Title: Putative RRM-containing protein (BPL1) in Arabidopsis thaliana

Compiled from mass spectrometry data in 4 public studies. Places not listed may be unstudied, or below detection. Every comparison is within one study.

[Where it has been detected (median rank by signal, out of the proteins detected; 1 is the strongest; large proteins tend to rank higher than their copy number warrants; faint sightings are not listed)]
- leaf trichomes  no. 180 of 940 (1 study)
- seed  no. 2600 of 7800 (1 study)

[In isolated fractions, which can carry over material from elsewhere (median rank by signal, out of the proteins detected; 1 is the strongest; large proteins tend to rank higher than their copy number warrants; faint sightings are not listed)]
- cell suspension culture, soluble fraction  no. 1800 of 6000 (1 study)

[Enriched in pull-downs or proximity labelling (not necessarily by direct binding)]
- streptavidin pull-downs from roots of Arabidopsis thaliana seedlings fed biotin; CASP1-TurboID vs plasma membrane TurboID (SYP122): 4.2× (n=3)